## Chlamydomonas reinhardtii Uncharacterized protein (CHLRE_12g527000v5)

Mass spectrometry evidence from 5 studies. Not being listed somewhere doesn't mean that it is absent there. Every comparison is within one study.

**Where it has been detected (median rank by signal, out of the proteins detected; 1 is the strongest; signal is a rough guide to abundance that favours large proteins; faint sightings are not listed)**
  cultured cells [no. 4700 of 7100 (3 studies, 1400 to 7100)]

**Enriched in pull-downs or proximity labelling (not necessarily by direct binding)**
  uL5c-HA pull-down vs untagged control, both after 180 min at 40 °C [anti-HA pull-downs of plastid ribosomes (uL5c-HA) from Chlamydomonas reinhardtii CC-1690 cells vs anti-HA pull-downs from Chlamydomonas reinhardtii CC-1690 cells without HA-tagged protein]: quantified only in L5-HA 180 min heat (n=3)

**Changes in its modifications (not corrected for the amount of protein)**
  S612 phosphorylation (CHLRE_12g527000v5): high light for 24 h vs normal light [Chlamydomonas reinhardtii cells grown photoautotrophically in TP medium (strains CC-124, CC-125 and CC-4375 IFT46::YFP)]: 6.6-fold lower (n=12)
  S615 phosphorylation (CHLRE_12g527000v5): high light for 24 h vs normal light [Chlamydomonas reinhardtii cells grown photoautotrophically in TP medium (strains CC-124, CC-125 and CC-4375 IFT46::YFP)]: 5.4-fold lower (n=12)